# Stac SH3 and cysteine-rich domain-containing protein, Mus musculus

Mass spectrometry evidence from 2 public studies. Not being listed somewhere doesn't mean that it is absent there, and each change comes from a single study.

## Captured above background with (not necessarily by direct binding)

- PSD95-TurboID in stratum radiatum vs control TurboID, in biotinylated proteins captured from hippocampal CA1 of mice: quantified only in Stratum radiatum (n=4)

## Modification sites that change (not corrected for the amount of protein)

- S56 phosphorylation (P97306): HBSS starvation (1 h) vs fed DMEM, in ULK1-re-expressing cells, in ULK1/ULK2 double knockout mouse embryonic fibroblasts: 2.2-fold lower (n=5)
- S56 phosphorylation (P97306): human ULK1 re-expression vs vector control, both starved in HBSS, in ULK1/ULK2 double knockout mouse embryonic fibroblasts: 2.7-fold lower (n=5)